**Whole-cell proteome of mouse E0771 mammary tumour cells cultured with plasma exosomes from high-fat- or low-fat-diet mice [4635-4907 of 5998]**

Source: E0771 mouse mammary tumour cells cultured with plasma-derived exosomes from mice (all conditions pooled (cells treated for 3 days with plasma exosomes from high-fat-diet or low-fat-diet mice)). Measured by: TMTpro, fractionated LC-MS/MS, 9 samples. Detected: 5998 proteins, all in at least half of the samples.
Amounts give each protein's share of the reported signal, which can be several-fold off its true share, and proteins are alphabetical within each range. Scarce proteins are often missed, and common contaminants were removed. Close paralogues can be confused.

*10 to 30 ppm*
• Acad8
• Adamts4
• Adcy3
• Aga
• Agap1
• Alkbh1
• Amacr
• Ank1
• Ankrd26
• Ankrd54
• Anxa6
• Appbp2
• Atf2
• Atf6
• Atg2a
• Atp2c1
• Atxn1l
• Atxn7l3b
• B3glct
• Babam1
• Bcl2l1
• Birc5
• Bltp3b
• Bnip3l
• Borcs5
• Bphl
• Camkk2
• Carm1
• Ccdc51
• Ccnd2
• Ccnl2
• Cdkn2c
• Cebpzos
• Cemip2
• Cenpq
• Cep152
• Cep95
• Chlsn
• Chmp1a
• Chrac1
• Ciao2a
• Cisd2
• Cnnm4
• Cntrob
• Coa3
• COA4
• Cox17
• Cpped1
• Cpt1a
• Ctc1
• Cyth1
• Dab2ip
• Dck
• Dda1
• Dennd5b
• Derl1
• Dnajc1
• Dnal1
• Dpm3
• Dtd2
• Dus4l
• Dxo
• Dync2i1
• Efcab7
• Elmo2
• Eny2
• Epb41l5
• Ercc5
• Ermp1
• Fam117b
• Fam118a
• Fam118b
• Fbxo22
• Fdxr
• Fmnl2
• Fn3krp
• Fntb
• Galm
• Gan
• Gatb
• Ghitm
• Golm2
• Gpatch11
• Gpkow
• Grpel2
• Gstcd
• Gtf2h2
• Guf1
• Hacd3
• Hscb
• Htra1
• Ifi35
• Ifngr1
• Igf1r
• Ikbip
• Imp3
• Ing4
• Ino80b
• Irak4
• Isg15
• Itga1
• Itpripl2
• Ivns1abp
• Jarid2
• Keap1
• Khnyn
• Kif21b
• Kyat3
• Lacc1
• Leng1
• Lmbrd1
• Lpcat1
• Lrch4
• Lrrc42
• Lrrc8a
• Lsm11
• Lsm3
• Ltbp4
• Mafk
• Man1b1
• Mapk3
• Mast3
• Mbd3
• Med20
• Med29
• Mgat1
• Micos10
• Mocs1
• Mrpl18
• Mrpl2
• Mrpl30
• Nacad
• Naip2/Naip7/Naip6
• Nanp
• Nckap1l
• Ncs1
• Ndufa6
• Ndufaf4
• Nek6
• Neurl4
• Nfia
• Nol12
• Nudt21
• Oplah
• Pak3
• Palm
• Pbxip1
• Pcbd2
• Pdcd10
• Pde6d
• Pdss2
• Pfkfb2
• Phax
• Pi4k2a
• Pi4kb
• Pias1
• Pias4
• Plekho2
• Pole4
• Pomt1
• Pphln1
• Ppp1r14b
• Ppp2r5a
• Ppt2
• Prr14
• Psmb4
• Ptges2
• Ptk7
• Pwwp3a
• Q91WE4 UPF0729 protein C18orf32 homolog
• Q922M7 Ashwin
• Q99KU6 Bombesin receptor-activated protein C6orf89 homolog
• Rab3a
• Rab3d
• Rab4b
• Rab9a
• Rabif
• Rbm12b1
• Rbm42
• Relb
• Rfx1
• Rigi
• Rin3
• Rmi1
• Rnf138
• Rpl39
• Rraga/Rragb
• Sco1
• Scyl2
• Sdccag8
• Septin5
• Sh3pxd2a
• Shoc2
• Shprh
• Sipa1l1
• Slc25a20
• Slc33a1
• Slc35e1
• Slc6a6
• Smap2
• Snf8
• Snrnp35
• Snx16
• Snx33
• Sppl2a
• St7/St7l
• Stk39
• Suv39h1
• Synrg
• Tab1
• Taf7
• Tapbp
• Tapbpl
• Tars2
• Tbc1d31
• Tbx1
• Tcf3
• Terf1
• Timm8b
• Tmem126b
• Tmem176b
• Tmem238
• Tmlhe
• Tnfrsf1a
• Tnk2
• Toe1
• Tprkb
• Tprn
• Trappc10
• Trappc12
• Trappc2l
• Trappc4
• Trim24
• Trim40
• Trmt10a
• Troap
• Tsen15
• Tst
• Ttc21b
• Tut7
• Twnk
• Ube2j1
• Ubtd2
• Ufc1
• Uqcr10
• Usp28
• Usp3
• Usp34
• Usp37
• Usp40
• Usp6nl
• Vps52
• Vrk3
• Wdr45
• Wdr7
• Wdr89
• Wdtc1
• Xpnpep3
• Xxylt1
• Yeats4
• Zbtb14
• Zcchc17
• Zfp90
• Zfp91
• Znf271
• Znf318
• Znf319
• Znf414
• Znf431
• Znf703
• Znf706
• Znrf2
• Zxdb